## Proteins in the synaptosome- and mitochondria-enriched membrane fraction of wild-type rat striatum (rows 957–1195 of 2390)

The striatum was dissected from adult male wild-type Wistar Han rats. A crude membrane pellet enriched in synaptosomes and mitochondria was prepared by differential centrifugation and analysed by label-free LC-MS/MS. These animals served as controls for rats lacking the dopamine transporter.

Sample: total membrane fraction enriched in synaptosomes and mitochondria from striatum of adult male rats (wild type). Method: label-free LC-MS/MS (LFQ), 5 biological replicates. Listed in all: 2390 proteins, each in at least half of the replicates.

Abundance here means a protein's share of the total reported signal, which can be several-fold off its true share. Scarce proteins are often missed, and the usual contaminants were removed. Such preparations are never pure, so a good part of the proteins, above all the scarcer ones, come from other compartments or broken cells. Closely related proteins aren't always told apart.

- Psmd3	83 ppm, found in 4 of 5
- Fbxo2	83 ppm
- Eprs1 (Bifunctional glutamate/proline--tRNA ligase)	83 ppm
- Acsl1 (Long-chain-fatty-acid--CoA ligase 1)	83 ppm, annotated in: mitochondrion and peroxisome
- Rps14 (Small ribosomal subunit protein uS11)	83 ppm, annotated in: cytoplasm and nucleus
- Armc10 (Armadillo repeat-containing protein 10)	83 ppm, annotated in: endoplasmic reticulum and mitochondrion
- Eci1 (Enoyl-CoA delta isomerase 1, mitochondrial)	82 ppm, annotated in: mitochondrion
- Abcb7 (Iron-sulfur clusters transporter ABCB7, mitochondrial)	82 ppm, annotated in: mitochondrion
- Acy1a (Aminoacylase-1A)	82 ppm, annotated in: cytoplasm
- Csnk2b (Casein kinase II subunit beta)	82 ppm, annotated in: nucleus
- Nras (GTPase NRas)	82 ppm, annotated in: cell membrane and Golgi
- Bcat1 (Branched-chain-amino-acid aminotransferase, cytosolic)	82 ppm, annotated in: cytoplasm
- Nrxn1 (Neurexin-1)	81 ppm, annotated in: presynaptic cell membrane
- Rpl7 (Large ribosomal subunit protein uL30)	81 ppm, annotated in: cytoplasm
- Rasgrp2 (RAS guanyl-releasing protein 2)	81 ppm, annotated in: cytoplasm and cytosol
- Ap3m2 (AP-3 complex subunit mu-2)	81 ppm, annotated in: Golgi and cytoplasmic vesicle membrane
- Get3 (ATPase Get3)	81 ppm, annotated in: cytoplasm and endoplasmic reticulum
- Acadvl (Very long-chain specific acyl-CoA dehydrogenase, mitochondrial)	81 ppm, annotated in: mitochondrion
- Ndrg3 (Protein NDRG3)	81 ppm
- Apod (Apolipoprotein D)	80 ppm, annotated in: secreted
- Rps13 (Small ribosomal subunit protein uS15)	80 ppm, annotated in: cytoplasm and nucleus
- Thop1 (Thimet oligopeptidase)	80 ppm, annotated in: cytoplasm
- Slc25a1 (Tricarboxylate transport protein, mitochondrial)	80 ppm, annotated in: mitochondrion
- Acp1 (Low molecular weight phosphotyrosine protein phosphatase)	80 ppm, annotated in: cytoplasm
- A0A0G2K8K0	80 ppm
- Calb2 (Calretinin)	80 ppm, annotated in: synapse and cell projection
- Kif21a (Kinesin-like protein)	79 ppm
- A0A0G2JSQ4	79 ppm, found in 3 of 5
- Cacybp (Calcyclin-binding protein)	79 ppm, annotated in: nucleus and cytoplasm
- Tomm40 (Mitochondrial import receptor subunit TOM40 homolog)	79 ppm, annotated in: mitochondrion
- Sh3gl1 (Endophilin-A2)	79 ppm, annotated in: cytoplasm and early endosome membrane
- Blvrb	79 ppm, found in 4 of 5
- Nedd8 (Ubiquitin-like protein NEDD8)	79 ppm, found in 4 of 5, annotated in: nucleus
- Src (Proto-oncogene tyrosine-protein kinase Src)	78 ppm, annotated in: cell membrane and mitochondrion
- Hsd17b12 (Very-long-chain 3-oxoacyl-CoA reductase)	78 ppm, annotated in: endoplasmic reticulum
- Stoml2 (Stomatin-like protein 2, mitochondrial)	78 ppm, annotated in: cell membrane and mitochondrion
- Gripap1 (GRIP1-associated protein 1)	78 ppm, annotated in: early endosome membrane and recycling endosome membrane
- Necab2 (N-terminal EF-hand calcium-binding protein 2)	77 ppm, annotated in: cytoplasm and cell projection
- Myh9 (Myosin-9)	77 ppm, annotated in: cytoplasm and cytoskeleton
- Purb (Transcriptional regulator protein Pur-beta)	77 ppm, annotated in: nucleus
- Ppa2 (inorganic diphosphatase)	76 ppm
- Ermn (Ermin)	76 ppm, found in 4 of 5, annotated in: cytoplasm and cytoskeleton
- Tpd52l2 (Tumor protein D54)	76 ppm
- Psma5 (Proteasome subunit alpha type-5)	75 ppm, annotated in: cytoplasm and nucleus
- Cd59 (CD59 glycoprotein)	75 ppm, found in 3 of 5, annotated in: cell membrane and secreted
- Prkcd (Protein kinase C delta type)	75 ppm, annotated in: cytoplasm and nucleus
- Gsr (Glutathione reductase)	75 ppm, annotated in: mitochondrion and cytoplasm
- Rida (2-iminobutanoate/2-iminopropanoate deaminase)	75 ppm, annotated in: cytoplasm and nucleus
- Ptpn11 (Tyrosine-protein phosphatase non-receptor type 11)	75 ppm, annotated in: cytoplasm
- Dync1i1 (Cytoplasmic dynein 1 intermediate chain 1)	75 ppm, annotated in: cytoplasm and chromosome
- Dctn4 (Dynactin subunit 4)	75 ppm, annotated in: cytoplasm and cytoskeleton
- Rab21 (Ras-related protein Rab-21)	74 ppm, annotated in: endoplasmic reticulum and Golgi
- Rabggta (Geranylgeranyl transferase type-2 subunit alpha)	74 ppm
- Gdpd1 (Lysophospholipase D GDPD1)	74 ppm, annotated in: cytoplasm and membrane
- Fahd1 (Oxaloacetate tautomerase FAHD1, mitochondrial)	74 ppm, annotated in: mitochondrion and cytoplasm
- Ehd1 (EH domain-containing protein 1)	74 ppm, annotated in: recycling endosome membrane and early endosome membrane
- Fabp3 (Fatty acid-binding protein, heart)	74 ppm, annotated in: cytoplasm
- Relch (RAB11-binding protein RELCH)	74 ppm
- Fah (Fumarylacetoacetase)	73 ppm
- St13 (Hsc70-interacting protein)	73 ppm, annotated in: cytoplasm
- Mpc2 (Mitochondrial pyruvate carrier 2)	73 ppm, annotated in: mitochondrion
- Prdx4 (Peroxiredoxin-4)	73 ppm, annotated in: cytoplasm and endoplasmic reticulum
- Psmc6 (26S proteasome regulatory subunit 10B)	73 ppm
- Pafah1b2 (Platelet-activating factor acetylhydrolase IB subunit alpha2)	73 ppm, annotated in: cytoplasm
- Cacna2d2 (Voltage-dependent calcium channel subunit alpha-2/delta-2)	73 ppm, annotated in: membrane
- Gpc1 (Glypican-1)	72 ppm, annotated in: cell membrane and endosome
- Grm2 (Metabotropic glutamate receptor 2)	72 ppm, found in 3 of 5, annotated in: cell membrane and synapse
- Ddost (Dolichyl-diphosphooligosaccharide--protein glycosyltransferase 48 kDa subunit)	72 ppm, annotated in: endoplasmic reticulum
- Twf2 (Twinfilin actin-binding protein 2)	72 ppm
- Psmc3 (26S proteasome regulatory subunit 6A)	72 ppm, annotated in: cytoplasm and nucleus
- Mfn2 (Mitofusin-2)	72 ppm, annotated in: mitochondrion
- Sh3gl3 (Endophilin-A3)	72 ppm, annotated in: cytoplasm and early endosome membrane
- Dclk2 (Serine/threonine-protein kinase DCLK2)	72 ppm, annotated in: cytoplasm and cytoskeleton
- Stxbp5 (Syntaxin-binding protein 5)	72 ppm, annotated in: cytoplasm and cell membrane
- Anxa7 (Annexin)	72 ppm
- Snx27 (Sorting nexin-27)	71 ppm, annotated in: early endosome membrane and cytoplasm
- Ipo5 (Importin 5)	71 ppm
- Cisd2 (CDGSH iron sulfur domain 2)	71 ppm
- Wars1 (Tryptophan--tRNA ligase, cytoplasmic)	71 ppm, annotated in: cytoplasm
- Dync1li2 (Cytoplasmic dynein 1 light intermediate chain 2)	71 ppm, annotated in: cytoplasm and cytoskeleton
- Hmox2 (Heme oxygenase 2)	71 ppm, annotated in: microsome membrane and endoplasmic reticulum
- Rap1a (Ras-related protein Rap-1A)	71 ppm, annotated in: cell membrane and cytoplasm
- Rps15a (Small ribosomal subunit protein uS8)	71 ppm, annotated in: cytoplasm and nucleus
- Camk1d (calcium/calmodulin-dependent protein kinase)	71 ppm
- Exog (Nuclease EXOG, mitochondrial)	71 ppm
- GLTP (Glycolipid transfer protein)	71 ppm, annotated in: cytoplasm
- Cotl1 (Coactosin-like protein)	70 ppm, annotated in: cytoplasm and cytoskeleton
- Slc25a46 (Mitochondrial outer membrane protein SLC25A46)	70 ppm, annotated in: mitochondrion
- Acsl3 (Fatty acid CoA ligase Acsl3)	70 ppm, annotated in: mitochondrion and peroxisome
- Psd3 (Pleckstrin and Sec7 domain containing 3)	70 ppm
- Nlgn3 (Neuroligin-3)	70 ppm, annotated in: cell membrane and synapse
- Ddx1 (ATP-dependent RNA helicase DDX1)	70 ppm, annotated in: nucleus and cytoplasm
- Slc4a1 (Band 3 anion transport protein)	69 ppm, annotated in: cell membrane and basolateral cell membrane
- Dnajc11	69 ppm
- Pitpnm1 (Membrane-associated phosphatidylinositol transfer protein 1)	69 ppm, annotated in: cytoplasm and Golgi
- Elob (Elongin-B)	69 ppm, annotated in: nucleus
- Praf2 (PRA1 family protein)	69 ppm
- Tmem65 (Transmembrane protein 65)	69 ppm
- Ppa1 (inorganic diphosphatase)	69 ppm
- Grin2b (Glutamate receptor ionotropic, NMDA 2B)	69 ppm, annotated in: cell membrane and postsynaptic cell membrane
- Ppp2r5e (Serine/threonine-protein phosphatase 2A 56 kDa regulatory subunit)	69 ppm
- Pdcd5 (Programmed cell death protein 5)	69 ppm
- Rps21 (Small ribosomal subunit protein eS21)	68 ppm, annotated in: cytoplasm and cytosol
- Enpp6 (Glycerophosphocholine cholinephosphodiesterase ENPP6)	68 ppm, annotated in: cell membrane
- Tspan7 (Tetraspanin)	68 ppm
- Map2k4 (Dual specificity mitogen-activated protein kinase kinase 4)	68 ppm
- Slc17a6 (Solute carrier family 17 member 6)	68 ppm
- Dynll1 (Dynein light chain 1, cytoplasmic)	67 ppm, annotated in: cytoplasm and cytoskeleton
- Plxnb1 (Plexin-B1)	67 ppm
- Ppp2r5d (Serine/threonine-protein phosphatase 2A 56 kDa regulatory subunit)	67 ppm
- Ethe1	67 ppm
- Cdk18 (Cyclin-dependent kinase 18)	67 ppm
- Arpp21 (cAMP regulated phosphoprotein 21)	66 ppm
- Mink1 (non-specific serine/threonine protein kinase)	66 ppm
- Timm50 (Mitochondrial import inner membrane translocase subunit TIM50)	66 ppm
- Gria3 (Glutamate receptor)	66 ppm
- Rpl11 (Large ribosomal subunit protein uL5)	66 ppm, annotated in: nucleus and nucleolus
- G6pdx (Glucose-6-phosphate 1-dehydrogenase)	66 ppm, annotated in: cytoplasm and cytosol
- Picalm (Phosphatidylinositol-binding clathrin assembly protein)	66 ppm, annotated in: cell membrane and membrane
- Hycc2 (Family with sequence similarity 126, member B)	66 ppm
- Syt2 (Synaptotagmin-2)	65 ppm, annotated in: cytoplasmic vesicle and secretory vesicle
- Gna13 (Guanine nucleotide-binding protein subunit alpha-13)	65 ppm, annotated in: membrane and melanosome
- Dlgap2 (DLG associated protein 2)	65 ppm
- Clpp (ATP-dependent Clp protease proteolytic subunit)	65 ppm, found in 4 of 5
- Acaa1a/Acaa1b (3-ketoacyl-CoA thiolase A, peroxisomal)	65 ppm, annotated in: peroxisome
- Eloc (Elongin-C)	65 ppm, annotated in: nucleus
- Mtx1 (Metaxin-1)	65 ppm
- Camk2d (Calcium/calmodulin-dependent protein kinase type II subunit delta)	65 ppm, annotated in: cell membrane and sarcolemma
- Decr1 (2,4-dienoyl-CoA reductase [(3E)-enoyl-CoA-producing], mitochondrial)	65 ppm, annotated in: mitochondrion
- Slc25a10 (Mitochondrial dicarboxylate carrier)	65 ppm, annotated in: mitochondrion
- Rtcb (RNA-splicing ligase RtcB homolog)	65 ppm, annotated in: nucleus and cytoplasm
- Sgta (Small glutamine-rich tetratricopeptide repeat-containing protein alpha)	65 ppm, annotated in: cytoplasm and nucleus
- Hnrnpa2b1 (Heterogeneous nuclear ribonucleoproteins A2/B1)	65 ppm, annotated in: nucleus and cytoplasm
- Psmb2 (Proteasome subunit beta type-2)	64 ppm, annotated in: cytoplasm and nucleus
- Psmc4 (26S proteasome regulatory subunit 6B)	64 ppm, annotated in: cytoplasm and nucleus
- Nt5e (5'-nucleotidase)	64 ppm, annotated in: cell membrane
- Abcb8 (Mitochondrial potassium channel ATP-binding subunit)	64 ppm, annotated in: mitochondrion
- Cops3 (COP9 signalosome complex subunit 3)	64 ppm, annotated in: cytoplasm and nucleus
- Sptb (Spectrin beta chain)	64 ppm
- Scamp3 (Secretory carrier-associated membrane protein)	64 ppm
- Wdr37 (WD repeat-containing protein 37)	64 ppm
- Lgalsl (Galectin)	64 ppm
- Gcdh (Glutaryl-CoA dehydrogenase, mitochondrial)	63 ppm
- Cyb5a (Cytochrome b5)	63 ppm, annotated in: endoplasmic reticulum and microsome membrane
- Ddx39b/Ddx39a (Spliceosome RNA helicase Ddx39b)	63 ppm, annotated in: nucleus and cytoplasm
- Adcy9 (Adenylate cyclase type 9)	63 ppm
- Arhgap1 (Rho GTPase activating protein 1)	63 ppm
- Slc27a1 (Long-chain fatty acid transport protein 1)	63 ppm, annotated in: cell membrane and endomembrane system
- Psma1 (Proteasome subunit alpha type-1)	63 ppm, annotated in: cytoplasm and nucleus
- Xpnpep1 (Xaa-Pro aminopeptidase 1)	62 ppm, annotated in: cytoplasm
- Isyna1 (Inositol-3-phosphate synthase 1)	62 ppm, found in 4 of 5, annotated in: cytoplasm
- Nefh (Neurofilament heavy polypeptide)	62 ppm, annotated in: cytoplasm and cytoskeleton
- Vps29 (Vacuolar protein sorting-associated protein 29)	62 ppm, found in 3 of 5, annotated in: cytoplasm and membrane
- Prpsap2 (Phosphoribosyl pyrophosphate synthase-associated protein 2)	62 ppm
- Slc24a2 (Sodium/potassium/calcium exchanger 2)	62 ppm, annotated in: cell membrane
- Acat2 (Acetyl-CoA acetyltransferase, cytosolic)	62 ppm, found in 4 of 5, annotated in: cytoplasm and cytosol
- Myo1d (Unconventional myosin-Id)	62 ppm, annotated in: cytoplasm and perikaryon
- Chmp4b (Charged multivesicular body protein 4B)	61 ppm
- Slc9a1 (Sodium/hydrogen exchanger 1)	61 ppm, annotated in: cell membrane and basolateral cell membrane
- Gucy1b1 (Guanylate cyclase soluble subunit beta-1)	61 ppm, annotated in: cytoplasm
- Mthfd1l (Monofunctional C1-tetrahydrofolate synthase, mitochondrial)	61 ppm
- Fam49a	61 ppm
- Cbs (Cystathionine beta-synthase)	61 ppm, annotated in: cytoplasm and nucleus
- Clic4 (Chloride intracellular channel protein 4)	61 ppm, annotated in: cytoplasm and cytoskeleton
- Atp6v1g1 (V-type proton ATPase subunit G)	61 ppm
- Mlf2 (Myeloid leukemia factor 2)	61 ppm
- Atad3a (ATPase family AAA domain-containing protein 3A)	60 ppm, annotated in: mitochondrion
- Adsl (Adenylosuccinate lyase)	60 ppm
- Hdlbp (Vigilin)	60 ppm, annotated in: cytoplasm and nucleus
- Mlc1 (Modulator of VRAC current 1)	59 ppm
- Agap3 (ArfGAP with GTPase domain, ankyrin repeat and PH domain 3)	59 ppm
- Scn4b (Sodium channel regulatory subunit beta-4)	59 ppm, annotated in: cell membrane
- Tollip (Toll-interacting protein)	59 ppm, annotated in: cytoplasm and endosome
- Ppp1cc (Serine/threonine-protein phosphatase PP1-gamma catalytic subunit)	59 ppm, found in 3 of 5, annotated in: cytoplasm and nucleus
- Ca1 (Carbonic anhydrase 1)	59 ppm, annotated in: cytoplasm
- Timm44 (Mitochondrial import inner membrane translocase subunit TIM44)	59 ppm, annotated in: mitochondrion
- Cd99 (Cd99 protein)	59 ppm
- Gars1 (Glycine--tRNA ligase)	59 ppm, annotated in: cytoplasm and mitochondrion
- Stxbp5l (Syntaxin binding protein 5L)	59 ppm
- Rock2 (Rho-associated protein kinase 2)	59 ppm, annotated in: cytoplasm and cell membrane
- Flot2 (Flotillin-2)	59 ppm, annotated in: membrane and endosome
- Pacsin2 (Protein kinase C and casein kinase substrate in neurons 2 protein)	58 ppm, annotated in: cytoplasm and cytoskeleton
- Nlgn2 (Neuroligin-2)	58 ppm, annotated in: cell membrane and postsynaptic cell membrane
- Dbnl (Drebrin-like protein)	58 ppm, annotated in: cytoplasm and cytoskeleton
- Rims1 (Regulating synaptic membrane exocytosis protein 1)	58 ppm, annotated in: cell membrane and synapse
- Psma3 (Proteasome subunit alpha type-3)	58 ppm, annotated in: cytoplasm and nucleus
- Mrpl12 (Large ribosomal subunit protein bL12m)	58 ppm
- Mpp3 (MAGUK p55 subfamily member 3)	58 ppm, annotated in: apical cell membrane and cell membrane
- Crat (Carnitine O-acetyltransferase)	58 ppm, annotated in: endoplasmic reticulum and peroxisome
- Sec22b (Vesicle-trafficking protein SEC22b)	58 ppm, annotated in: endoplasmic reticulum and Golgi
- Slc6a9 (Sodium- and chloride-dependent glycine transporter 1)	57 ppm, found in 4 of 5, annotated in: cell membrane
- Kras (GTPase KRas)	57 ppm, annotated in: cell membrane and endomembrane system
- Rcn2 (Reticulocalbin-2)	57 ppm, annotated in: endoplasmic reticulum
- Ensa (Alpha-endosulfine)	57 ppm, annotated in: cytoplasm
- Brsk1 (Serine/threonine-protein kinase BRSK1)	57 ppm, annotated in: cytoplasm and nucleus
- Slc8a1 (Sodium/calcium exchanger 1)	57 ppm, annotated in: cell membrane and cell projection
- Snx3 (Sorting nexin-3)	57 ppm, annotated in: early endosome and cytoplasmic vesicle
- Anxa4 (Annexin A4)	57 ppm, annotated in: zymogen granule membrane
- Nrn1 (Neuritin)	57 ppm, annotated in: cell membrane and synapse
- Cops4 (COP9 signalosome complex subunit 4)	57 ppm, annotated in: cytoplasm and nucleus
- Hibch (3-hydroxyisobutyryl-CoA hydrolase, mitochondrial)	57 ppm, annotated in: mitochondrion
- Me2 (Malic enzyme)	57 ppm
- Idh1 (Isocitrate dehydrogenase [NADP] cytoplasmic)	56 ppm, annotated in: cytoplasm and cytosol
- Ahsa1 (Activator of 90 kDa heat shock protein ATPase homolog 1)	56 ppm
- Cacna1e (Voltage-dependent R-type calcium channel subunit alpha)	56 ppm
- Gprc5b (G protein-coupled receptor, class C, group 5, member B)	56 ppm
- Scai (Protein SCAI)	56 ppm
- Sec24c (SEC24 homolog C, COPII coat complex component)	56 ppm
- Lrrc57 (Leucine-rich repeat-containing protein 57)	56 ppm, found in 4 of 5, annotated in: membrane
- Aco1 (Cytoplasmic aconitate hydratase)	56 ppm, annotated in: cytoplasm and cytosol
- Pfas (Phosphoribosylformylglycinamidine synthase)	56 ppm
- Grpel1 (GrpE protein homolog 1, mitochondrial)	56 ppm, annotated in: mitochondrion
- Rpl10 (Large ribosomal subunit protein uL16)	55 ppm, annotated in: cytoplasm
- Tecr (Very-long-chain enoyl-CoA reductase)	55 ppm, annotated in: endoplasmic reticulum
- Cds2 (Phosphatidate cytidylyltransferase 2)	55 ppm, annotated in: endoplasmic reticulum
- Myo18a (Unconventional myosin-XVIIIa)	55 ppm, annotated in: Golgi and cytoplasm
- Lactb (Serine beta-lactamase-like protein LACTB, mitochondrial)	55 ppm
- Aldh4a1 (Delta-1-pyrroline-5-carboxylate dehydrogenase, mitochondrial)	55 ppm, annotated in: mitochondrion
- Ptk2b (Protein-tyrosine kinase 2-beta)	55 ppm, annotated in: cytoplasm and perinuclear region
- Myadm (Myeloid-associated differentiation marker)	55 ppm, annotated in: membrane
- Wdr47 (WD repeat domain 47)	55 ppm
- Nans (N-acetylneuraminate-9-phosphate synthase)	55 ppm
- Nap1l1 (Nucleosome assembly protein 1-like 1)	54 ppm, annotated in: nucleus and melanosome
- Tceal6 (Transcription elongation factor A like 3)	54 ppm
- Ccny (Cyclin Y)	54 ppm
- Scarb2 (Lysosome membrane protein 2)	54 ppm, annotated in: lysosome
- Tmem30a (Cell cycle control protein 50A)	54 ppm, annotated in: membrane and Golgi
- Endod1 (Endonuclease domain containing 1)	54 ppm
- Htt (Huntingtin)	54 ppm, annotated in: cytoplasm and nucleus
- Ube2m	54 ppm
- Plcl2 (Phosphoinositide phospholipase C)	54 ppm, found in 4 of 5
- Plpbp (Pyridoxal phosphate homeostasis protein)	54 ppm
- Gpsm1 (G-protein-signaling modulator 1)	54 ppm, annotated in: endoplasmic reticulum and Golgi
- Stk39 (STE20/SPS1-related proline-alanine-rich protein kinase)	54 ppm, annotated in: cytoplasm and nucleus
- Rpl36 (Large ribosomal subunit protein eL36)	54 ppm, annotated in: cytoplasm and cytosol
- Sptbn4 (Spectrin, beta, non-erythrocytic 4)	54 ppm
- Cd99l2 (CD99 antigen-like protein 2)	53 ppm, annotated in: cell membrane and cell junction
- Cmpk1 (UMP-CMP kinase)	53 ppm, annotated in: nucleus and cytoplasm
- Snph (Syntaphilin)	53 ppm, annotated in: membrane and synapse